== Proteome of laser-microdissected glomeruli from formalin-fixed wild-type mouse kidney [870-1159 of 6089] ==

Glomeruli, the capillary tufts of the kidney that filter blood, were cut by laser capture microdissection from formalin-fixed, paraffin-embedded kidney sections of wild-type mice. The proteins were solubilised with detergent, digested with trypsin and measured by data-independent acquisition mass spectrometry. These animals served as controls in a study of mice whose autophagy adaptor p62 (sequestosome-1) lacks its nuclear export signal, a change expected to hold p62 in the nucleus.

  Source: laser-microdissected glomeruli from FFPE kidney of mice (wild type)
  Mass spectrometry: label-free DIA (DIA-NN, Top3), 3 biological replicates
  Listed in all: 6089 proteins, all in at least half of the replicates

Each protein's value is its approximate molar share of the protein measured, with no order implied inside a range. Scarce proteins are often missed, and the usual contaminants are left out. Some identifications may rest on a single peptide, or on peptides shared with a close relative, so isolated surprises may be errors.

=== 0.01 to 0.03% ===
gene name	name
Aak1	AP2-associated protein kinase 1
Aass	Alpha-aminoadipic semialdehyde synthase, mitochondrial
Abat	4-aminobutyrate aminotransferase, mitochondrial
Acad10	Acyl-CoA dehydrogenase family member 10
Acyp2	Acylphosphatase-2
Adam10	Disintegrin and metalloproteinase domain-containing protein 10
Add3	Gamma-adducin
Adsl	Adenylosuccinate lyase
Afdn	Afadin
Ahcyl1	S-adenosylhomocysteine hydrolase-like protein 1
Aimp1	Aminoacyl tRNA synthase complex-interacting multifunctional protein 1
Aldh8a1	2-aminomuconic semialdehyde dehydrogenase
Ankrd13a	Ankyrin repeat domain-containing protein 13A
Anxa7	Annexin A7
Ap2a1	AP-2 complex subunit alpha-1
Apeh	Acylamino-acid-releasing enzyme
Apex1	DNA repair nuclease/redox regulator APEX1
Api5	Apoptosis inhibitor 5
Apool	MICOS complex subunit Mic27
Arb2a	Cotranscriptional regulator ARB2A
Arf6	ADP-ribosylation factor 6
Arhgap1	Rho GTPase-activating protein 1
Arhgef16	Rho guanine nucleotide exchange factor 16
Arhgef18	Rho guanine nucleotide exchange factor 18
Arpc3	Actin-related protein 2/3 complex subunit 3
Atic	Bifunctional purine biosynthesis protein ATIC
Atp5if1	ATPase inhibitor, mitochondrial
Babam1	BRISC and BRCA1-A complex member 1
Bphl	Serine hydrolase BPHL
Brcc3dc	Lys-63-specific deubiquitinase BRCC36-like
C1qtnf1	Complement C1q tumor necrosis factor-related protein 1
Calu	Calumenin
Cap1	Adenylyl cyclase-associated protein 1
Capn2	Calpain-2 catalytic subunit
Capza1	F-actin-capping protein subunit alpha-1
Carnmt1	Carnosine N-methyltransferase
Caskin2	Caskin-2
Cavin1	Caveolae-associated protein 1
Cct6b	T-complex protein 1 subunit zeta-2
Cdc42bpb	Serine/threonine-protein kinase MRCK beta
Cdkn1c	Cyclin-dependent kinase inhibitor 1C
Cdv3	Protein CDV3
Chchd3	MICOS complex subunit Mic19
Cldn5	Claudin-5
Clic4	Chloride intracellular channel protein 4
Cmpk1	UMP-CMP kinase
Cmpk2	UMP-CMP kinase 2, mitochondrial
Cndp2	Cytosolic non-specific dipeptidase
Cnn2	Calponin-2
Copg1	Coatomer subunit gamma-1
Coro7	Coronin-7
Cpne1	Copine-1
Cth	Cystathionine gamma-lyase
Ctnna1/Ctnna2	Catenin alpha-1
Ctnnd1	Catenin delta-1
Cyp4b1	Cytochrome P450 4B1
Cystm1	Cysteine-rich and transmembrane domain-containing protein 1
Dctn1	Dynactin subunit 1
Dctn3	Dynactin subunit 3
Ddi2	Protein DDI1 homolog 2
Dhrs1	Dehydrogenase/reductase SDR family member 1
Dhx15/Dhx8	ATP-dependent RNA helicase DHX15
Dlg1	Disks large homolog 1
Dnm1	Dynamin-1
Dock5	Dedicator of cytokinesis protein 5
Dpp7	Dipeptidyl peptidase 2
Dync1li1	Cytoplasmic dynein 1 light intermediate chain 1
Echdc1	Ethylmalonyl-CoA decarboxylase
Echdc2	Enoyl-CoA hydratase domain-containing protein 2, mitochondrial
Echs1	Enoyl-CoA hydratase, mitochondrial
Eci2	Enoyl-CoA delta isomerase 2
Efhd2	EF-hand domain-containing protein D2
Eif1ax	Eukaryotic translation initiation factor 1A, X-chromosomal
Eif2a	Eukaryotic translation initiation factor 2A
Eif3a	Eukaryotic translation initiation factor 3 subunit A
Eif3b	Eukaryotic translation initiation factor 3 subunit B
Eif3c	Eukaryotic translation initiation factor 3 subunit C
Eif3d	Eukaryotic translation initiation factor 3 subunit D
Eif3g	Eukaryotic translation initiation factor 3 subunit G
Eif3l	Eukaryotic translation initiation factor 3 subunit L
Eif4g1	Eukaryotic translation initiation factor 4 gamma 1
Eif4g2	Eukaryotic translation initiation factor 4 gamma 2
Eif5a2/Eif5a	Eukaryotic translation initiation factor 5A-2
Eif6	Eukaryotic translation initiation factor 6
Elob	Elongin-B
Eml1	Echinoderm microtubule-associated protein-like 1
Epb41l5	Band 4.1-like protein 5
Esam	Endothelial cell-selective adhesion molecule
Exoc4	Exocyst complex component 4
Exoc8	Exocyst complex component 8
Fabp4	Fatty acid-binding protein, adipocyte
Fahd2a	Oxaloacetate tautomerase Fahd2a, mitochondrial
Farsa	Phenylalanine--tRNA ligase alpha subunit
Fbln1	Fibulin-1
Fkbp15	FK506-binding protein 15
Fkbp4	Peptidyl-prolyl cis-trans isomerase FKBP4
Fkbp5	Peptidyl-prolyl cis-trans isomerase FKBP5
Fus	RNA-binding protein FUS
G6pd2/G6pdx	Glucose-6-phosphate 1-dehydrogenase 2
Gas2	Growth arrest-specific protein 2
Gcn1	Stalled ribosome sensor GCN1
Gdi1	Rab GDP dissociation inhibitor alpha
Get3	ATPase GET3
Ggt1	Glutathione hydrolase 1 proenzyme
Git1	ARF GTPase-activating protein GIT1
Glul	Glutamine synthetase
Gnaq	Guanine nucleotide-binding protein G(q) subunit alpha
Gng12	Guanine nucleotide-binding protein G(I)/G(S)/G(O) subunit gamma-12
Gpd2	Glycerol-3-phosphate dehydrogenase, mitochondrial
Gsk3b/Gsk3a	Glycogen synthase kinase-3 beta
Gucy1a1	Guanylate cyclase soluble subunit alpha-1
H2-D1/H2-L	H-2 class I histocompatibility antigen, D-B alpha chain
H6pd	GDH/6PGL endoplasmic bifunctional protein
Hao2	2-Hydroxyacid oxidase 2
Hdgfl3/Hdgfl2	Hepatoma-derived growth factor-related protein 3
Hdlbp	Vigilin
Hmgcl	Hydroxymethylglutaryl-CoA lyase, mitochondrial
Hmgn5	High mobility group nucleosome-binding domain-containing protein 5
Hnrnph2	Heterogeneous nuclear ribonucleoprotein H2
Iars1	Isoleucine--tRNA ligase, cytoplasmic
Ifitm3	Interferon-induced transmembrane protein 3
Ighm	Immunoglobulin heavy constant mu
Ist1	IST1 homolog
Itga1	Integrin alpha-1
Itga6	Integrin alpha-6
Itm2b	Integral membrane protein 2B
Itsn2	Intersectin-2
Jam3	Junctional adhesion molecule C
Kank4	KN motif and ankyrin repeat domain-containing protein 4
Lama1	Laminin subunit alpha-1
Lbr	Delta(14)-sterol reductase LBR
Lcp1	Plastin-2
Lmnb2	Lamin-B2
Lrrc59	Leucine-rich repeat-containing protein 59
Lyz1/Lyz2	Lysozyme C-1
Macf1	Microtubule-actin cross-linking factor 1, isoforms 1/2/3/4
Magoh/Magohb	Protein mago nashi homolog
Mavs	Mitochondrial antiviral-signaling protein
Mcts1/Mcts2	Malignant T-cell-amplified sequence 1
Me1	NADP-dependent malic enzyme
Mecp2	Methyl-CpG-binding protein 2
Mmrn2	Multimerin-2
Mogs	Mannosyl-oligosaccharide glucosidase
Mrpl12	Large ribosomal subunit protein bL12m
Mrpl21	Large ribosomal subunit protein bL21m
Msh6	DNA mismatch repair protein Msh6
Mta2	Metastasis-associated protein MTA2
Mtpn	Myotrophin
Mtx1	Metaxin-1
Mvp	Major vault protein
Mybbp1a	Myb-binding protein 1A
Myg1	MYG1 exonuclease
Myo1e	Unconventional myosin-Ie
Naca	Nascent polypeptide-associated complex subunit alpha
Napsa	Napsin-A
Nat10	RNA cytidine acetyltransferase
Ndufa13	NADH dehydrogenase [ubiquinone] 1 alpha subcomplex subunit 13
Ndufa5	NADH dehydrogenase [ubiquinone] 1 alpha subcomplex subunit 5
Ndufa7	NADH dehydrogenase [ubiquinone] 1 alpha subcomplex subunit 7
Ndufs2	NADH dehydrogenase [ubiquinone] iron-sulfur protein 2, mitochondrial
Ndufs8	NADH dehydrogenase [ubiquinone] iron-sulfur protein 8, mitochondrial
Nhlrc2	NHL repeat-containing protein 2
Npepl1	Probable aminopeptidase NPEPL1
Npepps	Puromycin-sensitive aminopeptidase
Npl	N-acetylneuraminate lyase
Nup93	Nuclear pore complex protein Nup93
Ociad1	OCIA domain-containing protein 1
Ola1	Obg-like ATPase 1
Oplah	5-oxoprolinase
Oxsr1	Serine/threonine-protein kinase OSR1
Pa2g4	Proliferation-associated protein 2G4
Pacsin2	Protein kinase C and casein kinase substrate in neurons protein 2
Pafah1b1	Platelet-activating factor acetylhydrolase IB subunit beta
Pak1	Serine/threonine-protein kinase PAK 1
Papln	Papilin
Pard6b	Partitioning defective 6 homolog beta
Paxbp1	PAX3- and PAX7-binding protein 1
Pcca	Propionyl-CoA carboxylase alpha chain, mitochondrial
Pccb	Propionyl-CoA carboxylase beta chain, mitochondrial
Pck2	Phosphoenolpyruvate carboxykinase [GTP], mitochondrial
Pcp4l1	Purkinje cell protein 4-like protein 1
Pdcd10	Programmed cell death protein 10
Pdxk	Pyridoxal kinase
Pgm2	Phosphopentomutase
Pgrmc1	Membrane-associated progesterone receptor component 1
Pipox	Peroxisomal sarcosine oxidase
Pitrm1	Presequence protease, mitochondrial
Pkp1	Plakophilin-1
Plscr1	Phospholipid scramblase 1
Pnpo	Pyridoxine-5'-phosphate oxidase
Ppa1	Inorganic pyrophosphatase
Ppid	Peptidyl-prolyl cis-trans isomerase D
Ppm1f	Protein phosphatase 1F
Ppp1cc/Ppp1ca/Ppp1cb	Serine/threonine-protein phosphatase PP1-gamma catalytic subunit
Ppp1r7	Protein phosphatase 1 regulatory subunit 7
Prpf19	Pre-mRNA-processing factor 19
Psma2	Proteasome subunit alpha type-2
Psma3	Proteasome subunit alpha type-3
Psmb8	Proteasome subunit beta type-8
Psmd11	26S proteasome non-ATPase regulatory subunit 11
Psmd2	26S proteasome non-ATPase regulatory subunit 2
Psmd7	26S proteasome non-ATPase regulatory subunit 7
Pth1r	Parathyroid hormone/parathyroid hormone-related peptide receptor
Ptpn11	Tyrosine-protein phosphatase non-receptor type 11
Ptpn23	Tyrosine-protein phosphatase non-receptor type 23
Ptpro	Receptor-type tyrosine-protein phosphatase O
Puf60	Poly(U)-binding-splicing factor PUF60
Pxn	Paxillin
Pym1	Partner of Y14 and mago
Pzp	Pregnancy zone protein
Rab10	Ras-related protein Rab-10
Rab18	Ras-related protein Rab-18
Rab3d	Ras-related protein Rab-3D
Rad50	DNA repair protein RAD50
Ralb/Rala	Ras-related protein Ral-B
Ralgapa2	Ral GTPase-activating protein subunit alpha-2
Rbbp9	Serine hydrolase RBBP9
Rbm3	RNA-binding protein 3
Rbp4	Retinol-binding protein 4
Rbpms	RNA-binding protein with multiple splicing
Rnpep	Aminopeptidase B
Rock1	Rho-associated protein kinase 1
Rpl35	Large ribosomal subunit protein uL29
Rpn2	Dolichyl-diphosphooligosaccharide--protein glycosyltransferase subunit 2
Rps15	Small ribosomal subunit protein uS19
Rtcb	RNA-splicing ligase RtcB homolog
RTRAF	RNA transcription, translation and transport factor protein
Ruvbl1	RuvB-like 1
S100a10	Protein S100-A10
Sars1	Serine--tRNA ligase, cytoplasmic
Scarb2	Lysosome membrane protein 2
Scin	Scinderin
Shank3	SH3 and multiple ankyrin repeat domains protein 3
Sipa1	Signal-induced proliferation-associated protein 1
Slc12a2	Solute carrier family 12 member 2
Slc25a13	Electrogenic aspartate/glutamate antiporter SLC25A13, mitochondrial
Slc25a23	Mitochondrial adenyl nucleotide antiporter SLC25A23
Slc27a2	Long-chain fatty acid transport protein 2
Slc47a1	Multidrug and toxin extrusion protein 1
Slc4a4	Electrogenic sodium bicarbonate cotransporter 1
Slmap	Sarcolemmal membrane-associated protein
Smarca1/Smarca5	SWI/SNF-related matrix-associated actin-dependent regulator of chromatin subfamily A member 1
Smc1a	Structural maintenance of chromosomes protein 1A
Snrpa1	U2 small nuclear ribonucleoprotein A'
Snrpe	Small nuclear ribonucleoprotein E
Snu13	NHP2-like protein 1
Snx12	Sorting nexin-12
Snx3	Sorting nexin-3
Snx6	Sorting nexin-6
Sorbs1	Sorbin and SH3 domain-containing protein 1
Sqor	Sulfide:quinone oxidoreductase, mitochondrial
Srgap2/Srgap1	SLIT-ROBO Rho GTPase-activating protein 2
Stoml2	Stomatin-like protein 2, mitochondrial
Strn	Striatin
Stt3a	Dolichyl-diphosphooligosaccharide--protein glycosyltransferase subunit STT3A
Stx7	Syntaxin-7
Sugt1	Protein SGT1 homolog
Sumo2/Sumo3	Small ubiquitin-related modifier 2
Syngr2	Synaptogyrin-2
Tars1	Threonine--tRNA ligase 1, cytoplasmic
Tars3	Threonine--tRNA ligase 2, cytoplasmic
Tcerg1	Transcription elongation regulator 1
Tf	Serotransferrin
Thrap3	Thyroid hormone receptor-associated protein 3
Tjp2	Tight junction protein 2
Tmed2	Transmembrane emp24 domain-containing protein 2
Tmem160	Transmembrane protein 160
Tmtc3	Protein O-mannosyl-transferase TMTC3
Tom1	Target of Myb1 membrane trafficking protein
Top1	DNA topoisomerase 1
Top2b	DNA topoisomerase 2-beta
Tor1aip1	Torsin-1A-interacting protein 1
Tpcn1	Two pore calcium channel protein 1
Tpd52l2	Tumor protein D54
Tpm2	Tropomyosin beta chain
Trip10	Cdc42-interacting protein 4
Tsn	Translin
Ttll12	Tubulin--tyrosine ligase-like protein 12
Twf1	Twinfilin-1
U2surp	U2 snRNP-associated SURP motif-containing protein
Uba3	NEDD8-activating enzyme E1 catalytic subunit
Ubqln2	Ubiquilin-2
Ubr4	E3 ubiquitin-protein ligase UBR4
Ubtf	Nucleolar transcription factor 1
Uchl5	Ubiquitin carboxyl-terminal hydrolase isozyme L5
Ugp2	UTP--glucose-1-phosphate uridylyltransferase
Vwa8	von Willebrand factor A domain-containing protein 8
Wipf1	WAS/WASL-interacting protein family member 1
Ykt6	Synaptobrevin homolog YKT6
Zc2hc1a	Zinc finger C2HC domain-containing protein 1A